## Caenorhabditis elegans CU (Copper) ATPase (cua-1)

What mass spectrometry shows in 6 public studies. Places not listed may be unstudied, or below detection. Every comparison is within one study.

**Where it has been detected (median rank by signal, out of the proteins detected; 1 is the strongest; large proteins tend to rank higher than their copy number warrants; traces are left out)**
young adult; no. 960 of 5400 (1 study)
intestine; no. 1200 of 1800 (1 study)
whole animal; no. 3300 of 6000 (1 study)

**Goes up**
tif-1A RNAi vs control RNAi at adult day 12 [whole adult Caenorhabditis elegans worms fed E. coli HT115]: 1.6× (n=5)

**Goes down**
UV-B (60 mJ/cm2, 6 h) vs mock treatment [whole L1 larvae of Caenorhabditis elegans (wild type N2)]: 1.8× (n=5)
UV-B (60 mJ/cm2, 6 h) vs mock treatment [whole L1 larvae of Caenorhabditis elegans lin-52(n771) mutants]: 1.8× (n=5)
adult day 12 vs adult day 2, both control RNAi [whole adult Caenorhabditis elegans worms fed E. coli HT115]: 1.7× (n=5)

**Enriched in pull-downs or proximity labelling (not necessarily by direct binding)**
TurboID::PRG-1 pull-down vs TurboID::PIE-1 3'UTR control [TurboID proximity-labelling pull-downs from adult Caenorhabditis elegans]: 3.6× (n=3)

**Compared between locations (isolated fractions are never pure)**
gonad vs intestine, tissue pooled from five worms [Caenorhabditis elegans]: quantified only in intestine, 5 worms (n=4)
gonad vs intestine [Caenorhabditis elegans]: quantified only in intestine (n=3)